== FASN (Fatty acid synthase), Felis catus ==

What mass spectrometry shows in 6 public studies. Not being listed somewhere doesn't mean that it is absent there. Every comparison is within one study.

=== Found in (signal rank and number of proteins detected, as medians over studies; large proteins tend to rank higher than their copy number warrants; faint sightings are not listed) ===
- renal cortex: rank 2 of 2600 (1 study)
- renal medulla: rank 2 of 2400 (1 study)
- adipose tissue: rank 13 of 350 (1 study)
- brain: rank 330 of 1300 (1 study)
- connective tissue: rank 630 of 1800 (1 study)
- blood serum: rank 880 of 1600 (1 study)
- oocytes: rank 1900 of 3200 (1 study)

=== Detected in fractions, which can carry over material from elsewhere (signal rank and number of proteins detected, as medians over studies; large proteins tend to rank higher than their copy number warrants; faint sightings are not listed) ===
- kidney, amyloid fibril extract: rank 21 of 390 (1 study)